Title: Proteome of type IIa (MYH2) muscle fibers from mouse soleus [1-300 of 1800]

Individual fibers were released from adult C57BL/6J mouse soleus by collagenase digestion and classified by their myosin heavy chain content in a rapid LC-MS screen. Fibers dominated by MYH2, the type IIa isoform, were pooled for deep proteome analysis. Type IIa fibers are fast-contracting but still largely oxidative, and in the soleus they sit alongside slow type I fibers.

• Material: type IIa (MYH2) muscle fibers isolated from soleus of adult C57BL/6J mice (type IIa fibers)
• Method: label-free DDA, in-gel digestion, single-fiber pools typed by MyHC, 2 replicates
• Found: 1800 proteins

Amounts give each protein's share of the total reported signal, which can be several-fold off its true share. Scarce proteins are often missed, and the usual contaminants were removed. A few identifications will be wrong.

1. Myh2 (Myosin-2)  18%
2. Acta1 (Actin, alpha skeletal muscle)  11%
3. Ttn (Titin)  5.5%
4. Atp5f1a (ATP synthase F(1) complex subunit alpha, mitochondrial)  3.1%
5. Atp5f1b (ATP synthase F(1) complex catalytic subunit beta, mitochondrial)  3.1%
6. Actn2 (Alpha-actinin-2)  3.1%
7. Atp2a1 (Sarcoplasmic/endoplasmic reticulum calcium ATPase 1)  2.9%
8. Myh7 (Myosin-7)  2.4%
9. Tpm1 (Tropomyosin alpha-1 chain)  2.2%
10. Slc25a4 (ADP/ATP translocase 1)  2.1%
11. Ckmt2 (Creatine kinase S-type, mitochondrial)  1.6%
12. Mdh2 (Malate dehydrogenase, mitochondrial)  1.5%
13. Aco2 (Aconitate hydratase, mitochondrial)  1.4%
14. Mybpc1 (Myosin-binding protein C, slow-type)  1.3%
15. Myh4 (Myosin-4)  1.2%
16. Myl11 (Myosin regulatory light chain 11)  1.2%
17. Tnnt3 (Troponin T, fast skeletal muscle)  1%
18. Myl2 (Myosin regulatory light chain 2, ventricular/cardiac muscle isoform)  1%
19. Tpm2 (Tropomyosin beta chain)  0.98%
20. Myl3 (Myosin light chain 3)  0.97%
21. Idh2 (Isocitrate dehydrogenase [NADP], mitochondrial)  0.88%
22. Got2 (Aspartate aminotransferase, mitochondrial)  0.81%
23. Myl1 (Myosin light chain 1/3, skeletal muscle isoform)  0.81%
24. Srl (Sarcalumenin)  0.79%
25. Hadha (Trifunctional enzyme subunit alpha, mitochondrial)  0.75%
26. Des (Desmin)  0.72%
27. Neb (Nebulin)  0.66%
28. Myh1 (Myosin-1)  0.62%
29. Uqcrc2 (Cytochrome b-c1 complex subunit 2, mitochondrial)  0.58%
30. Hadhb (Trifunctional enzyme subunit beta, mitochondrial)  0.58%
31. Vdac1 (Non-selective voltage-gated ion channel VDAC1)  0.55%
32. Acaa2 (3-ketoacyl-CoA thiolase, mitochondrial)  0.53%
33. Uqcrc1 (Cytochrome b-c1 complex subunit 1, mitochondrial)  0.5%
34. Etfa (Electron transfer flavoprotein subunit alpha, mitochondrial)  0.48%
35. Cs (Citrate synthase, mitochondrial)  0.48%
36. Acadl (Long-chain specific acyl-CoA dehydrogenase, mitochondrial)  0.45%
37. Acadvl (Very long-chain specific acyl-CoA dehydrogenase, mitochondrial)  0.45%
38. Sdha (Succinate dehydrogenase [ubiquinone] flavoprotein subunit, mitochondrial)  0.44%
39. Ndufs1 (NADH-ubiquinone oxidoreductase 75 kDa subunit, mitochondrial)  0.43%
40. Casq1 (Calsequestrin-1)  0.4%
41. Flnc (Filamin-C)  0.36%
42. Idh3a (Isocitrate dehydrogenase [NAD] subunit alpha, mitochondrial)  0.36%
43. Hspd1 (60 kDa heat shock protein, mitochondrial)  0.35%
44. Ckm (Creatine kinase M-type)  0.35%
45. Myh8 (Myosin-8)  0.34%
46. Mtco2 (Cytochrome c oxidase subunit 2)  0.33%
47. Dld (Dihydrolipoyl dehydrogenase, mitochondrial)  0.32%
48. Sucla2 (Succinate--CoA ligase [ADP-forming] subunit beta, mitochondrial)  0.31%
49. Ogdh (2-oxoglutarate dehydrogenase complex component E1)  0.31%
50. Pygm (Glycogen phosphorylase, muscle form)  0.31%
51. Slc25a3 (Solute carrier family 25 member 3)  0.31%
52. Atp5f1c (ATP synthase F(1) complex subunit gamma, mitochondrial)  0.3%
53. Tnni2 (Troponin I, fast skeletal muscle)  0.29%
54. Atp5pd (ATP synthase peripheral stalk subunit d, mitochondrial)  0.28%
55. Acadm (Medium-chain specific acyl-CoA dehydrogenase, mitochondrial)  0.28%
56. Atp5po (ATP synthase peripheral stalk subunit OSCP, mitochondrial)  0.27%
57. Pdhb (Pyruvate dehydrogenase E1 component subunit beta, mitochondrial)  0.26%
58. Etfb (Electron transfer flavoprotein subunit beta)  0.26%
59. Aldoa (Fructose-bisphosphate aldolase A)  0.26%
60. Myom3 (Myomesin-3)  0.25%
61. Pdha1 (Pyruvate dehydrogenase E1 component subunit alpha, somatic form, mitochondrial)  0.25%
62. Fh (Fumarate hydratase, mitochondrial)  0.25%
63. Myom1 (Myomesin-1)  0.24%
64. Hadh (Hydroxyacyl-coenzyme A dehydrogenase, mitochondrial)  0.24%
65. Slc25a12 (Electrogenic aspartate/glutamate antiporter SLC25A12, mitochondrial)  0.24%
66. Atp2a2 (Sarcoplasmic/endoplasmic reticulum calcium ATPase 2)  0.24%
67. Atp5pb (ATP synthase peripheral stalk subunit b, mitochondrial)  0.23%
68. Acat1 (Acetyl-CoA acetyltransferase, mitochondrial)  0.22%
69. Ndufv1 (NADH dehydrogenase [ubiquinone] flavoprotein 1, mitochondrial)  0.21%
70. Acsl1 (Long-chain-fatty-acid--CoA ligase 1)  0.21%
71. Dlat (Dihydrolipoyllysine-residue acetyltransferase component of pyruvate dehydrogenase complex, mitochondrial)  0.21%
72. Uqcrfs1 (Cytochrome b-c1 complex subunit Rieske, mitochondrial)  0.2%
73. Tnni1 (Troponin I, slow skeletal muscle)  0.19%
74. Oxct1 (Succinyl-CoA:3-ketoacid coenzyme A transferase 1, mitochondrial)  0.19%
75. Plec (Plectin)  0.19%
76. Cox6c (Cytochrome c oxidase subunit 6C)  0.19%
77. Tpm3 (Tropomyosin alpha-3 chain)  0.17%
78. Atp2a3 (Sarcoplasmic/endoplasmic reticulum calcium ATPase 3)  0.17%
79. Etfdh (Electron transfer flavoprotein-ubiquinone oxidoreductase, mitochondrial)  0.17%
80. Immt (MICOS complex subunit Mic60)  0.17%
81. Eci1 (Enoyl-CoA delta isomerase 1, mitochondrial)  0.16%
82. Cryab (Alpha-crystallin B chain)  0.16%
83. Hspa9 (Stress-70 protein, mitochondrial)  0.15%
84. Suclg1 (Succinate--CoA ligase [ADP/GDP-forming] subunit alpha, mitochondrial)  0.15%
85. Ndufs2 (NADH dehydrogenase [ubiquinone] iron-sulfur protein 2, mitochondrial)  0.15%
86. Nnt (NAD(P) transhydrogenase, mitochondrial)  0.15%
87. Casq2 (Calsequestrin-2)  0.15%
88. Cox4i1 (Cytochrome c oxidase subunit 4 isoform 1, mitochondrial)  0.14%
89. Cpt1b (Carnitine O-palmitoyltransferase 1, muscle isoform)  0.14%
90. Nipsnap2 (Protein NipSnap homolog 2)  0.14%
91. Tnnc2 (Troponin C, skeletal muscle)  0.14%
92. Obscn (Obscurin)  0.14%
93. Atp5mg (ATP synthase F(0) complex subunit g, mitochondrial)  0.14%
94. Atp1a2 (Sodium/potassium-transporting ATPase subunit alpha-2)  0.14%
95. Myom2 (Myomesin 2)  0.13%
96. Myh3 (Myosin-3)  0.13%
97. Pkm (Pyruvate kinase PKM)  0.13%
98. Hspa8 (Heat shock cognate 71 kDa protein)  0.12%
99. Ndufa10 (NADH dehydrogenase [ubiquinone] 1 alpha subcomplex subunit 10, mitochondrial)  0.12%
100. Idh3b (Isocitrate dehydrogenase)  0.12%
101. Bdh1 (D-beta-hydroxybutyrate dehydrogenase, mitochondrial)  0.12%
102. Dlst (Dihydrolipoyllysine-residue succinyltransferase component of 2-oxoglutarate dehydrogenase complex, mitochondrial)  0.12%
103. Slc25a11 (Mitochondrial 2-oxoglutarate/malate carrier protein)  0.11%
104. Myot (Myotilin)  0.11%
105. Vdac3 (Non-selective voltage-gated ion channel VDAC3)  0.11%
106. Decr1 (2,4-dienoyl-CoA reductase [(3E)-enoyl-CoA-producing], mitochondrial)  0.11%
107. Eno3 (Beta-enolase)  0.11%
108. Tnnt1 (Troponin T, slow skeletal muscle)  0.11%
109. Ndufs3 (NADH dehydrogenase [ubiquinone] iron-sulfur protein 3, mitochondrial)  0.11%
110. Acads (Short-chain specific acyl-CoA dehydrogenase, mitochondrial)  0.1%
111. Sdhb (Succinate dehydrogenase [ubiquinone] iron-sulfur subunit, mitochondrial)  0.1%
112. Vdac2 (Non-selective voltage-gated ion channel VDAC2)  0.1%
113. Ldhb (L-lactate dehydrogenase B chain)  0.1%
114. Hbb-bs (Beta-globin)  0.1%
115. Cpt2 (Carnitine O-palmitoyltransferase 2, mitochondrial)  0.1%
116. Cyc1 (Cytochrome c1, heme protein, mitochondrial)  0.099%
117. Sod2 (Superoxide dismutase [Mn], mitochondrial)  0.097%
118. Crat (Carnitine O-acetyltransferase)  0.096%
119. Cox5a (Cytochrome c oxidase subunit 5A, mitochondrial)  0.094%
120. Ldb3 (LIM domain-binding protein 3)  0.093%
121. Cycs (Cytochrome c, somatic)  0.093%
122. Echs1 (Enoyl-CoA hydratase, mitochondrial)  0.092%
123. Ryr1 (Ryanodine receptor 1)  0.091%
124. Idh3g (Isocitrate dehydrogenase [NAD] subunit gamma 1, mitochondrial)  0.09%
125. Coq9 (Ubiquinone biosynthesis protein COQ9, mitochondrial)  0.09%
126. Aldh6a1 (Methylmalonate-semialdehyde/malonate-semialdehyde dehydrogenase [acylating], mitochondrial)  0.089%
127. Uqcrb (Cytochrome b-c1 complex subunit 7)  0.087%
128. Rtn2 (Reticulon-2)  0.086%
129. P4hb (Protein disulfide-isomerase)  0.083%
130. Ndufa4 (Cytochrome c oxidase subunit NDUFA4)  0.077%
131. Ndufb10 (NADH dehydrogenase [ubiquinone] 1 beta subcomplex subunit 10)  0.075%
132. Coq8a (Atypical kinase COQ8A, mitochondrial)  0.075%
133. Mybpc2 (Myosin-binding protein C, fast-type)  0.074%
134. Ugp2 (UTP--glucose-1-phosphate uridylyltransferase)  0.074%
135. Ivd (Isovaleryl-CoA dehydrogenase, mitochondrial)  0.072%
136. Eno1 (Alpha-enolase)  0.071%
137. Klhl41 (Kelch-like protein 41)  0.07%
138. Atp5me (ATP synthase F(0) complex subunit e, mitochondrial)  0.069%
139. Cox6b1 (Cytochrome c oxidase subunit 6B1)  0.068%
140. Prdx3 (Thioredoxin-dependent peroxide reductase, mitochondrial)  0.065%
141. Ldha (L-lactate dehydrogenase A chain)  0.064%
142. Uqcrq (Cytochrome b-c1 complex subunit 8)  0.064%
143. Aldh4a1 (Delta-1-pyrroline-5-carboxylate dehydrogenase, mitochondrial)  0.064%
144. Phb2 (Prohibitin-2)  0.064%
145. Myl6b (Myosin light chain 6B)  0.063%
146. Apobec2 (C->U-editing enzyme APOBEC-2)  0.062%
147. Ndufb4 (NADH dehydrogenase [ubiquinone] 1 beta subcomplex subunit 4)  0.062%
148. Slc25a20 (Mitochondrial carnitine/acylcarnitine carrier protein)  0.061%
149. Tufm (Elongation factor Tu, mitochondrial)  0.061%
150. Hspa5 (Endoplasmic reticulum chaperone BiP)  0.061%
151. Ech1 (Delta(3,5)-Delta(2,4)-dienoyl-CoA isomerase, mitochondrial)  0.06%
152. Chchd3 (MICOS complex subunit Mic19)  0.06%
153. Phb1 (Prohibitin 1)  0.058%
154. Ndufa13 (NADH dehydrogenase [ubiquinone] 1 alpha subcomplex subunit 13)  0.058%
155. Gatd3 (Glutamine amidotransferase-like class 1 domain-containing protein 3, mitochondrial)  0.058%
156. Ndufa6 (NADH dehydrogenase [ubiquinone] 1 alpha subcomplex subunit 6)  0.056%
157. Ndufa12 (NADH dehydrogenase [ubiquinone] 1 alpha subcomplex subunit 12)  0.054%
158. Ndufa8 (NADH dehydrogenase [ubiquinone] 1 alpha subcomplex subunit 8)  0.053%
159. Aifm1 (Apoptosis-inducing factor 1, mitochondrial)  0.053%
160. Anxa6 (Annexin A6)  0.052%
161. Cox5b (Cytochrome c oxidase subunit 5B, mitochondrial)  0.052%
162. Pdlim5 (PDZ and LIM domain protein 5)  0.05%
163. Gapdh (Glyceraldehyde-3-phosphate dehydrogenase)  0.05%
164. Alb (Albumin)  0.049%
165. Atp5f1d (ATP synthase F(1) complex subunit delta, mitochondrial)  0.049%
166. Pfkm (ATP-dependent 6-phosphofructokinase, muscle type)  0.048%
167. Acot2/Acot1 (Acyl-coenzyme A thioesterase 2, mitochondrial)  0.047%
168. Atp5mf (ATP synthase F(0) complex subunit f, mitochondrial)  0.046%
169. Ndufv2 (NADH dehydrogenase [ubiquinone] flavoprotein 2, mitochondrial)  0.046%
170. Atp1b1 (Sodium/potassium-transporting ATPase subunit beta-1)  0.045%
171. Hba (Hemoglobin subunit alpha)  0.045%
172. Hsd17b10 (3-hydroxyacyl-CoA dehydrogenase type-2)  0.044%
173. Rtn4 (Reticulon-4)  0.043%
174. Ndufb5 (NADH dehydrogenase [ubiquinone] 1 beta subcomplex subunit 5, mitochondrial)  0.043%
175. Ndufs8 (NADH dehydrogenase [ubiquinone] iron-sulfur protein 8, mitochondrial)  0.042%
176. Tmem38a (Trimeric intracellular cation channel type A)  0.042%
177. Aldh2 (Aldehyde dehydrogenase, mitochondrial)  0.041%
178. Ndufa9 (NADH dehydrogenase [ubiquinone] 1 alpha subcomplex subunit 9, mitochondrial)  0.04%
179. Actn3 (Alpha-actinin-3)  0.039%
180. Prdx5 (Peroxiredoxin-5, mitochondrial)  0.039%
181. Tnnc1 (Troponin C, slow skeletal and cardiac muscles)  0.038%
182. Hspe1 (10 kDa heat shock protein, mitochondrial)  0.037%
183. Ndufs7 (NADH dehydrogenase [ubiquinone] iron-sulfur protein 7, mitochondrial)  0.037%
184. Ndufb3 (NADH dehydrogenase [ubiquinone] 1 beta subcomplex subunit 3)  0.037%
185. Hk2 (Hexokinase-2)  0.036%
186. Ndufa5 (NADH dehydrogenase [ubiquinone] 1 alpha subcomplex subunit 5)  0.036%
187. Ndufa2 (NADH dehydrogenase [ubiquinone] 1 alpha subcomplex subunit 2)  0.035%
188. Mtco1 (Cytochrome c oxidase subunit 1)  0.035%
189. Ywhae (14-3-3 protein epsilon)  0.035%
190. Ndufs5 (NADH dehydrogenase [ubiquinone] iron-sulfur protein 5)  0.035%
191. Atp5f1e (ATP synthase F(1) complex subunit epsilon, mitochondrial)  0.035%
192. Ndufa7 (NADH dehydrogenase [ubiquinone] 1 alpha subcomplex subunit 7)  0.034%
193. Ndufc2 (NADH dehydrogenase [ubiquinone] 1 subunit C2)  0.034%
194. Samm50 (Sorting and assembly machinery component 50 homolog)  0.034%
195. Actn1 (Alpha-actinin-1)  0.033%
196. Vcp (Transitional endoplasmic reticulum ATPase)  0.033%
197. Myoz2 (Myozenin-2)  0.032%
198. Acot13 (Acyl-coenzyme A thioesterase 13)  0.032%
199. Actg1 (Actin, cytoplasmic 2)  0.032%
200. Cisd1 (CDGSH iron-sulfur domain-containing protein 1)  0.031%
201. Hibch (3-hydroxyisobutyryl-CoA hydrolase, mitochondrial)  0.03%
202. Dhrs4 (Dehydrogenase/reductase SDR family member 4)  0.03%
203. Tbxt/Tbx19 (T-box transcription factor T)  0.029%
204. Mb (Myoglobin)  0.029%
205. Hsp90ab1 (Heat shock protein HSP 90-beta)  0.029%
206. Cox7a1 (Cytochrome c oxidase subunit 7A1, mitochondrial)  0.029%
207. Uqcr10 (Cytochrome b-c1 complex subunit 9)  0.029%
208. Hdhd2 (Haloacid dehalogenase-like hydrolase domain-containing protein 2)  0.029%
209. Ndufb6 (NADH dehydrogenase [ubiquinone] 1 beta subcomplex subunit 6)  0.028%
210. Pdhx (Pyruvate dehydrogenase protein X component, mitochondrial)  0.028%
211. Sypl2 (Synaptophysin-like protein 2)  0.027%
212. Ndufs6 (NADH dehydrogenase [ubiquinone] iron-sulfur protein 6, mitochondrial)  0.027%
213. Mtnd4 (NADH-ubiquinone oxidoreductase chain 4)  0.026%
214. Capza2 (F-actin-capping protein subunit alpha-2)  0.026%
215. Rps27a/Uba52/Ubb/… (Ubiquitin-ribosomal protein eS31 fusion protein)  0.026%
216. Capzb (F-actin-capping protein subunit beta)  0.026%
217. H2ac20/Hist2h2aa1 (Histone H2A type 2-C)  0.025%
218. Hspb6 (Heat shock protein beta-6)  0.025%
219. Cat (Catalase)  0.024%
220. Ndufs4 (NADH dehydrogenase [ubiquinone] iron-sulfur protein 4, mitochondrial)  0.024%
221. Ndufb11 (NADH dehydrogenase [ubiquinone] 1 beta subcomplex subunit 11, mitochondrial)  0.023%
222. Mtch2 (Mitochondrial carrier homolog 2)  0.023%
223. Pcca (Propionyl-CoA carboxylase alpha chain, mitochondrial)  0.023%
224. Ndufb7 (NADH dehydrogenase [ubiquinone] 1 beta subcomplex subunit 7)  0.022%
225. Cacna2d1 (Voltage-dependent calcium channel subunit alpha-2/delta-1)  0.022%
226. Lama2 (Laminin subunit alpha-2)  0.022%
227. Glud1 (Glutamate dehydrogenase 1, mitochondrial)  0.021%
228. Hrc (Histidine rich calcium binding protein)  0.021%
229. Cd36 (Platelet glycoprotein 4)  0.02%
230. Mpc1 (Mitochondrial pyruvate carrier 1)  0.02%
231. Smyd1 (Histone-lysine N-methyltransferase Smyd1)  0.02%
232. Hhatl (Protein-cysteine N-palmitoyltransferase HHAT-like protein)  0.02%
233. Hibadh (3-hydroxyisobutyrate dehydrogenase, mitochondrial)  0.02%
234. Ndufa11 (NADH dehydrogenase [ubiquinone] 1 alpha subcomplex subunit 11)  0.019%
235. Actn4 (Alpha-actinin-4)  0.019%
236. Tmod4 (Tropomodulin-4)  0.019%
237. Ndufb9 (NADH dehydrogenase [ubiquinone] 1 beta subcomplex subunit 9)  0.019%
238. Gys1 (Glycogen [starch] synthase, muscle)  0.019%
239. Atp5mk (ATP synthase F(0) complex subunit k, mitochondrial)  0.019%
240. Trim72 (Tripartite motif-containing protein 72)  0.019%
241. Fhl1 (Four and a half LIM domains protein 1)  0.018%
242. H4c1 (Histone H4)  0.018%
243. Ca3 (Carbonic anhydrase 3)  0.017%
244. Slc25a13 (Electrogenic aspartate/glutamate antiporter SLC25A13, mitochondrial)  0.017%
245. Lrpprc (Leucine-rich PPR motif-containing protein, mitochondrial)  0.017%
246. Anxa2 (Annexin A2)  0.017%
247. Pdk2 ([Pyruvate dehydrogenase (acetyl-transferring)] kinase isozyme 2, mitochondrial)  0.017%
248. Agl (Glycogen debranching enzyme)  0.017%
249. Apool (MICOS complex subunit Mic27)  0.017%
250. Cyb5r1 (NADH-cytochrome b5 reductase 1)  0.017%
251. Fabp4 (Fatty acid-binding protein, adipocyte)  0.016%
252. Dsp (Desmoplakin)  0.016%
253. Mtnd5 (NADH-ubiquinone oxidoreductase chain 5)  0.016%
254. H3c2 (Histone H3.2)  0.016%
255. Ndufa3 (NADH dehydrogenase [ubiquinone] 1 alpha subcomplex subunit 3)  0.016%
256. Hsdl2 (Hydroxysteroid dehydrogenase-like protein 2)  0.016%
257. Mdh1 (Malate dehydrogenase, cytoplasmic)  0.016%
258. Bcat2 (Branched-chain-amino-acid aminotransferase, mitochondrial)  0.016%
259. Slmap (Sarcolemmal membrane-associated protein)  0.016%
260. Ywhag (14-3-3 protein gamma)  0.015%
261. Pdia3 (Protein disulfide-isomerase A3)  0.015%
262. Tpi1 (Triosephosphate isomerase)  0.015%
263. Letm1 (Mitochondrial proton/calcium exchanger protein)  0.015%
264. Acad9 (Complex I assembly factor ACAD9, mitochondrial)  0.015%
265. Pccb (Propionyl-CoA carboxylase beta chain, mitochondrial)  0.015%
266. Eef1a2 (Elongation factor 1-alpha 2)  0.015%
267. Calr (Calreticulin)  0.015%
268. Agpat3 (1-acyl-sn-glycerol-3-phosphate acyltransferase gamma)  0.014%
269. Atp1a1 (Sodium/potassium-transporting ATPase subunit alpha-1)  0.014%
270. Clybl (Citramalyl-CoA lyase, mitochondrial)  0.014%
271. Tecr (Very-long-chain enoyl-CoA reductase)  0.014%
272. Uqcrh (Cytochrome b-c1 complex subunit 6, mitochondrial)  0.014%
273. Arl6ip5 (PRA1 family protein 3)  0.014%
274. Ppp2r1a (Serine/threonine-protein phosphatase 2A 65 kDa regulatory subunit A alpha isoform)  0.013%
275. Lamc1 (Laminin subunit gamma-1)  0.013%
276. Ndufb8 (NADH dehydrogenase [ubiquinone] 1 beta subcomplex subunit 8, mitochondrial)  0.013%
277. Lonp1 (Lon protease homolog, mitochondrial)  0.013%
278. Gpi (Glucose-6-phosphate isomerase)  0.013%
279. Fitm1 (Fat storage-inducing transmembrane protein 1)  0.012%
280. Coq7 (NADPH-dependent 3-demethoxyubiquinone 3-hydroxylase, mitochondrial)  0.012%
281. Coq6 (Ubiquinone biosynthesis monooxygenase COQ6, mitochondrial)  0.012%
282. Myoz1 (Myozenin-1)  0.012%
283. Gstk1 (Glutathione S-transferase kappa 1)  0.012%
284. Slc25a5 (ADP/ATP translocase 2)  0.012%
285. Sdr39u1 (Epimerase family protein SDR39U1)  0.012%
286. Ndufab1 (Acyl carrier protein, mitochondrial)  0.012%
287. Canx (Calnexin)  0.012%
288. Suclg2 (Succinate--CoA ligase [GDP-forming] subunit beta, mitochondrial)  0.012%
289. Jup (Junction plakoglobin)  0.011%
290. H2bc4/H2bc9/H2bc7/… (Histone H2B type 1-C/E/G)  0.011%
291. Mccc2 (Methylcrotonoyl-CoA carboxylase beta chain, mitochondrial)  0.011%
292. Pgam2 (Phosphoglycerate mutase 2)  0.011%
293. Eci2 (Enoyl-CoA delta isomerase 2)  0.011%
294. Acadsb (Short/branched chain specific acyl-CoA dehydrogenase, mitochondrial)  0.011%
295. Pvalb (Parvalbumin alpha)  0.011%
296. Acss1 (Acetyl-coenzyme A synthetase 2-like, mitochondrial)  0.011%
297. Ppfia3 (Liprin-alpha-3)  0.011%
298. Ephx1 (Epoxide hydrolase 1)  0.011%
299. Hspb1 (Heat shock protein beta-1)  0.011%
300. Hspa1a/Hspa1b (Heat shock 70 kDa protein 1A)  0.011%

MYH2 is the dominant myosin, accompanied by fast-type proteins such as the fast SERCA pump ATP2A1 and fast troponin T (TNNT3). Slow-type proteins, namely MYH7, MYBPC1, MYL2 and MYL3, remain fairly abundant, so these pools are not purely type IIa. ATP synthase subunits, the ADP/ATP translocase, mitochondrial creatine kinase and TCA cycle enzymes rank near the top, consistent with the oxidative character of type IIa fibers.